Protein phosphatase 1H (Ppm1h), Mus musculus

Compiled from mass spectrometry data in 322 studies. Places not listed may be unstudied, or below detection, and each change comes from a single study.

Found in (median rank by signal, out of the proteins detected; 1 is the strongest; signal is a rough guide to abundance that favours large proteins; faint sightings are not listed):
- mini-oocytes | no. 610 of 6000 (1 study)
- midbrain | no. 700 of 5100 (1 study)
- cancer-associated fibroblasts | no. 740 of 5500 (1 study)
- corpus callosum | no. 830 of 5100 (2 studies, 750 to 900)
- thalamus | no. 1300 of 8800 (1 study)
- cultured hippocampal neurons | no. 960 of 4400 (1 study)
- prefrontal cortex | no. 1100 of 5600 (4 studies, 1000 to 2400)
- frontal cortex | no. 1100 of 5400 (2 studies, 580 to 1600)
- cerebral cortex | no. 1100 of 4800 (14 studies, middle half 890 to 1300)
- medial prefrontal cortex | no. 780 of 2400 (1 study)
- olfactory bulb | no. 960 of 3600 (3 studies, 810 to 1300)
- striatum | no. 1200 of 5100 (9 studies, middle half 950 to 1400)
- immortalized bone marrow-derived macrophages | no. 960 of 3500 (3 studies, 820 to 2200)
- hippocampus | no. 1100 of 4300 (42 studies, middle half 980 to 1300)
- cortex | no. 850 of 2500 (5 studies, 410 to 1100)
- neural retina | no. 1400 of 6200 (2 studies, 1200 to 1600)
- hypothalamus | no. 1400 of 6200 (6 studies, 1300 to 2700)
- naive CD8+ T cells | no. 1300 of 4700 (2 studies, 1200 to 1400)
- brain | no. 1200 of 4400 (46 studies, middle half 900 to 1500)
- bone marrow monocytes | no. 1200 of 4100 (1 study)
- hippocampal CA pyramidal cell layer | no. 1100 of 3800 (1 study)
- kidney tubules | no. 1500 of 6100 (2 studies)
- primary neurons | no. 1800 of 9200 (1 study)
- dentate gyrus granule cell layer | no. 1200 of 3700 (1 study)
- osteoclasts | no. 1200 of 3400 (1 study)
- dentate gyrus | no. 1300 of 3800 (2 studies, 930 to 1700)
- retina | no. 1400 of 4400 (13 studies, middle half 1200 to 1600)
- microglia | no. 1600 of 6000 (9 studies, middle half 1500 to 2100)
- hippocampal neurons | no. 1900 of 7300 (2 studies, 1800 to 2000)
- Purkinje cells | no. 1100 of 2600 (1 study)
- cerebellum | no. 1400 of 3600 (11 studies, middle half 1100 to 1500)
- nucleus accumbens | no. 1400 of 3600 (2 studies, 1100 to 1600)
- cultured microglia | no. 1900 of 7000 (1 study)
- full-grown oocytes | no. 1300 of 3200 (2 studies, 1200 to 1400)
- cortico-hippocampal neurons | no. 1400 of 3800 (1 study)
- motor cortex | no. 1100 of 2100 (1 study)
- spleen T cells | no. 1400 of 3300 (1 study)
- oocytes | no. 1400 of 3600 (4 studies, 740 to 2100)
- intestinal organoids | no. 1600 of 4600 (1 study)
- MII oocytes | no. 1800 of 5200 (3 studies, 1100 to 2600)
- 4-cell embryo | no. 1500 of 3600 (2 studies, 1300 to 1700)
- 1-cell embryo | no. 1300 of 2500 (1 study)
- naive CD4+ T cells | no. 1600 of 4200 (2 studies, 1600 to 1700)
- small intestine | no. 2000 of 6000 (2 studies, 930 to 3100)
- cortical neurons | no. 1800 of 4900 (7 studies, 1100 to 3000)
- peritoneal macrophages | no. 2200 of 6800 (1 study)
- late 2-cell embryo | no. 2000 of 5200 (2 studies, 1600 to 2300)
- 2-cell embryo | no. 1300 of 2200 (1 study)
- thymus | no. 2500 of 7800 (3 studies, 1200 to 2500)
- 8-cell embryo | no. 1700 of 3900 (2 studies, 1500 to 2000)
- mixed forebrain culture | no. 1600 of 3300 (1 study)
- kidney | no. 2200 of 5700 (21 studies, middle half 1900 to 2500)
- spinal cord | no. 1700 of 3500 (3 studies, 1400 to 1800)
- ventral tegmental area | no. 1700 of 3200 (1 study)
- late 1-cell embryo | no. 2200 of 5200 (2 studies, 1800 to 2600)
- oocytes and preimplantation embryos | no. 1600 of 2600 (1 study)
- bone marrow-derived macrophages | no. 2400 of 6100 (9 studies, middle half 2000 to 2400)
- natural killer cells | no. 2100 of 4600 (2 studies, 1800 to 2400)
- spinal cord macrophages | no. 2800 of 8400 (1 study)
- preosteoclasts | no. 2300 of 5600 (1 study)
- jejunum | no. 2700 of 7600 (2 studies, 1800 to 3700)
- cortical thymic epithelial cells | no. 1700 of 2900 (1 study)
- glomerulus | no. 2300 of 5100 (4 studies, 1200 to 2700)
- visceral adipose tissue | no. 3100 of 8700 (1 study)
- glomeruli | no. 3300 of 9700 (1 study)
- Hoxb8-derived neutrophils | no. 2100 of 3900 (1 study)
- brain endothelial cells | no. 2400 of 5200 (2 studies, 2100 to 2700)
- RAW264.7 cells | no. 2700 of 6200 (1 study)
- BV-2 cells | no. 3100 of 8100 (1 study)
- Hoxb8-derived macrophages | no. 2500 of 5100 (2 studies, 2200 to 2800)
- gonadal white adipocytes | no. 3100 of 7600 (1 study)
- CD8+ T cells | no. 2900 of 6800 (10 studies, middle half 2200 to 3700)
- morula | no. 2300 of 4300 (2 studies, 2200 to 2500)
- large intestine | no. 3100 of 7300 (1 study)
- pancreas | no. 3200 of 7400 (2 studies, 2500 to 3800)
- activated CD4+ T cells | no. 2500 of 4600 (2 studies, 2100 to 2800)
- forebrain excitatory neurons | no. 2500 of 4700 (1 study)
- activated splenocytes | no. 2600 of 5000 (1 study)
- splenic red pulp macrophages | no. 3000 of 6400 (1 study)
- AML cells | no. 2800 of 5600 (1 study)
- subcutaneous adipose tissue | no. 3600 of 8700 (1 study)
- CD4+ T cells | no. 3300 of 7100 (7 studies, 1800 to 4500)
- bone marrow neutrophils | no. 2600 of 4200 (1 study)
- forebrain | no. 3600 of 7600 (1 study)
- peritoneal exudate cells | no. 2800 of 4700 (1 study)
- pancreatic islets | no. 3800 of 8400 (3 studies, 2800 to 4000)
- brown adipose tissue | no. 3700 of 7900 (1 study)
- blood myeloid cells | no. 3300 of 6000 (1 study)
- mast cells | no. 3500 of 6600 (1 study)
- T-cell blasts | no. 2800 of 4100 (1 study)
- dorsal root ganglion | no. 3800 of 7900 (3 studies, 3300 to 4000)
- small intestine epithelium | no. 3000 of 4900 (1 study)
- colon epithelial cells | no. 3600 of 6800 (1 study)
- MutuDC cells | no. 3500 of 6400 (1 study)
- intestine | no. 4000 of 7800 (2 studies, 4000 to 4100)
- sciatic nerve | no. 3800 of 7000 (3 studies, 3100 to 4000)
- spleen | no. 4200 of 8200 (6 studies, 2900 to 6200)
- cortical neurons (Mus musculus with West Nile virus) | no. 3300 of 4800 (1 study)
- bone marrow | no. 4100 of 7600 (2 studies, 3000 to 5200)
- astrocytes | no. 4000 of 6800 (2 studies, 3300 to 4700)
- Th2 cells | no. 4100 of 7100 (1 study)
- colon | no. 4400 of 8200 (4 studies, 2100 to 5500)
- hippocampal graft (Homo sapiens with Mus musculus) | no. 4400 of 7600 (1 study)
- cytotoxic T cells | no. 4200 of 6800 (3 studies, 3600 to 4600)
- stomach | no. 4400 of 7700 (3 studies, 4300 to 4700)
- lung | no. 4300 of 7000 (7 studies, 3000 to 5400)
- subcutaneous white adipose tissue | no. 4100 of 6100 (3 studies, 2700 to 5600)
- forearm bone | no. 4200 of 6400 (1 study)
- IMG microglial cells | no. 4700 of 7700 (2 studies, 4100 to 5200)
- T cells | no. 4400 of 6800 (2 studies, 4200 to 4700)
- kidney glomerulus | no. 5200 of 8800 (1 study)
- intestinal epithelial cells | no. 4800 of 7300 (1 study)
- podocytes | no. 4900 of 7400 (1 study)
- ovary | no. 5300 of 7900 (1 study)
- blood progenitor cells | no. 5700 of 8300 (1 study)

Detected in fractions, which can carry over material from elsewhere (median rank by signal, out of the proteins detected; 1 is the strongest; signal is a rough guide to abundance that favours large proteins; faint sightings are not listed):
- retina outer nuclear layer, outer nuclear layer | no. 200 of 3200 (1 study)
- retina photoreceptor segments, photoreceptor segments | no. 240 of 3000 (1 study)
- brain, synaptoneurosomes | no. 630 of 4300 (1 study)
- cortical neuron neurites, neurites | no. 650 of 4500 (1 study)
- cerebral cortex, synaptoneurosomes | no. 1100 of 8600 (1 study)
- cerebral cortex, synaptosomes | no. 1100 of 8100 (1 study)
- hippocampus, cytosol | no. 1100 of 7800 (1 study)
- hippocampus, synaptosomes | no. 1100 of 6600 (2 studies, 710 to 1500)
- cerebral cortex, cytosol | no. 1300 of 8200 (1 study)
- synaptosomes | no. 820 of 3000 (1 study)
- cortical neuron soma, soma | no. 1200 of 5800 (1 study)
- retina, membranes | no. 1000 of 4200 (1 study)
- brain, membranes | no. 1100 of 4200 (2 studies)
- striatum, synaptosomes | no. 2300 of 7800 (1 study)

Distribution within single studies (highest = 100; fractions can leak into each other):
- brain 100, kidney 60, liver 20
- thymus 100
- late 2-cell embryo 100, 4-cell embryo 95, MII oocytes 91, late 1-cell embryo 88, down to blastocyst 22
- cultured microglia 100, microglia 84, BV-2 cells 38
- brain 100, kidney 42, liver 26
- skeletal muscle 100, brain 89, kidney 37, large intestine 19, down to gonadal adipose tissue 8
- dorsal spinal cord 100, sciatic nerve 45, dorsal root ganglion 33

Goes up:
- mouse Ba/F3 cells expressing FLT3-ITD with the insertion in the juxtamembrane domain | quizartinib (24 h) vs untreated | 2x (n=4)
- mouse Ba/F3 cells expressing FLT3-ITD with the insertion in the tyrosine kinase domain | quizartinib (24 h) vs untreated | 2.3x (n=4)
- cytoplasmic fraction of bone marrow cells from INR leukemic mice co-cultured with bone marrow endothelial cells | Compound 27 Elovl1 inhibitor (5 days) vs vehicle | 1.8x (n=3)
- brain of C57BL/6J mice | 4 weeks vs 1 week of age | 2.2x (n=9)
- tibial cortical bone of adult male C57BL/6JCrl mice with bone marrow removed | adenine-induced chronic kidney disease vs control diet, both vehicle-treated | 1.5x (n=5)
- neutrophils differentiated from mouse Hoxb8 cells for 4 days vs mouse Hoxb8 cell-derived progenitors, before differentiation | day 4 neutrophils vs day 0 progenitors, control cells | 2.6x (n=3)
- kidney of C57BL/6J mice | 4 weeks vs 1 week of age | 1.6x (n=10)
- Lin-negative leukemia stem cells sorted from spleens of leukemic mice | Slc6a6 (TauT) knockout vs wild type | 3.1x (n=5)
- liver of mice | CDAHFD vs regular chow | 1.8x (n=6)
- cytoplasmic fraction of livers from 3-month-old C57BL/6 mice | hepatocyte-specific Atg7 knockout vs control | 9.8x
- oocyte-like cells (mini-oocytes) induced in culture from mouse embryonic stem cells vs fully grown oocytes collected from ovaries of mice | 4F mini-oocytes (day 21) vs in vivo fully grown oocytes | 3.3x (n=3)
- oocyte-like cells (mini-oocytes) induced in culture from mouse embryonic stem cells vs fully grown oocytes collected from ovaries of mice | 8F mini-oocytes (day 21) vs in vivo fully grown oocytes | 2x (n=3)
- oocytes isolated from mouse ovaries | postnatal day 5 vs day 2 | 2x (n=6)
- pancreatic islets of female mice | beta-cell Vps41 knockout vs floxed control | 2x (n=3)
- phagosomes isolated from RAW264.7 mouse macrophages | IFN-γ activation vs resting | 2.1x (n=3)
- spleen of C57BL/6J mice | 4 weeks vs 1 week of age | 2.7x (n=10)

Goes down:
- FACS-sorted blood progenitor cells from mice | GATA-2 -77 enhancer mutant vs wild type | 1.7x (n=3)
- flow-sorted bone marrow neutrophils of adult mice | Candida albicans infection (5 days) vs PBS injection | 1.7x (n=3)
- primary CD4+ T cells from mice transduced with an empty vector | CD3/CD28 activation for 48 h vs non-stimulated, empty vector | 1.5x (n=4)
- CD8+ T cells from wild-type mice | CD3/CD28 stimulation for 48 h vs not stimulated, Foxk1 knockout | 3.6x (n=4)
- EpCAM+ colonic epithelial cells sorted from distal colon of C57BL/6 mice | wild-type C. rodentium-attached cells (6 dpi) vs uninfected | 2.6x (n=3)
- EpCAM+ colonic epithelial cells sorted from distal colon of C57BL/6 mice | CRM12 C. rodentium-attached cells (6 dpi) vs uninfected | 2.8x (n=3)
- intestinal epithelial cells isolated from the colon of mice | wild-type Citrobacter rodentium infection vs uninfected | 1.4x (n=2)
- cytoplasmic fraction of livers from 3-month-old C57BL/6 mice | p62 T352A knock-in vs p62 wild type, both with hepatocyte Atg7 knockout | 7.6x
- RAW264.7-Dox-Cas9 mouse macrophage cells with Cas9 induced by doxycycline | LPS vs untreated, in ROSA control knockout cells | 2.1x (n=3)
- synaptic membrane fraction from striatum of mice | glutamatergic neuron-specific Fbxo7 knockout vs wild type | 1.9x (n=3)
- subcutaneous white adipose tissue of male C57BL/6J mice | cold (5 °C) vs thermoneutral (30 °C), 3 weeks | 1.6x (n=5)
- in vitro-expanded IL-17-producing γδ T cells from mouse lymph nodes | IL-1β and IL-23 (psoriatic) vs IL-7 alone (homeostatic) | 1.6x (n=12)

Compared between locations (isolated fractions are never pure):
- Mus musculus | brain capillary fraction vs whole brain lysate | 2.9x lower (n=4)
- Mus musculus | isolated brain endothelial cells vs full brain tissue | 4.9x lower (n=4)
- Mus musculus | cerebellum vs frontal cortex | 1.7x lower (n=8)
- Mus musculus | dorsal spinal cord vs dorsal root ganglia | 3.1x higher (n=6)
- Mus musculus | kidney vs brain | 1.7x lower (n=2)
- Mus musculus | kidney vs brain | 2.4x lower (n=2)
- Mus musculus nuclear extract | kidney vs liver, ZT4 | quantified only in Kidney ZT4 (n=3)
- Mus musculus nuclear extract | kidney vs liver, ZT7 | 2.6x higher (n=3)
- Mus musculus nuclear extract | kidney vs liver, ZT10 | quantified only in Kidney ZT10 (n=3)
- Mus musculus | liver vs brain | 5x lower (n=2)
- Mus musculus | liver vs brain | 3.9x lower (n=2)
- Mus musculus | pDC vs cDC1 | 2.6x higher (n=4)
- Mus musculus | pDC vs cDC2 | 4.5x higher (n=4)
- Mus musculus T-cell blasts | TIS vs parental cell lysate | 3.4x higher (n=3)
- Mus musculus T-cell blasts | exosomes vs parental cell lysate | 6.1x higher (n=3)

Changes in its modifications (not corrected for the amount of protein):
- S118 phosphorylation (Q3UYC0): cultured hippocampal neurons from mouse embryos (DIV21) | high KCl (56 mM, 5 min) vs low KCl (5.6 mM, 5 min) | 2.2x higher (n=4)
- S123 phosphorylation (Q3UYC0): quiescent primary lung fibroblasts from mice, grown to confluence in culture | 32 °C vs 37 °C, both in 350 mOsm/l medium | 1.6x lower (n=2)
- S123 phosphorylation (Q3UYC0): mouse NMuMG mammary epithelial cells stably expressing the indicated construct | Fgfr2 lacking exon 18 overexpression vs GFP | 1.6x lower (n=4)
- S123 phosphorylation (Q3UYC0): mouse NMuMG mammary epithelial cells stably expressing the indicated construct | Fgfr2 lacking exon 18 vs full-length Fgfr2 | 1.6x lower (n=4)
- S220 phosphorylation (Q3UYC0): mouse Ba/F3 pro-B cells expressing JAK2 | ruxolitinib and EPO vs EPO alone, wild-type JAK2 | quantified only in WT RUX+EPO (n=4)
- S220 phosphorylation (Q3UYC0): mouse Ba/F3 pro-B cells expressing JAK2 V617F | Ybx1 shRNA knockdown vs non-targeting shRNA | 1.7x higher (n=4)
- S220 phosphorylation (Q3UYC0): mouse Ba/F3 cells expressing FLT3-ITD with the insertion in the juxtamembrane domain | quizartinib (24 h) vs untreated | 2.1x higher (n=4)
- T111 phosphorylation (Q3UYC0): hippocampus of adult male C57BL/6N mice | pilocarpine-induced status epilepticus vs mock treatment, both 4 h after, diazepam given to both | 1.3x higher (n=4)
- T113 phosphorylation (Q3UYC0): mouse Ba/F3 cells expressing FLT3-ITD with the insertion in the juxtamembrane domain | quizartinib (24 h) vs untreated | 2.4x higher (n=4)
- T113 phosphorylation (Q3UYC0): cultured hippocampal neurons from mouse embryos (DIV21) | high KCl (56 mM, 5 min) vs low KCl (5.6 mM, 5 min) | 1.7x lower (n=4)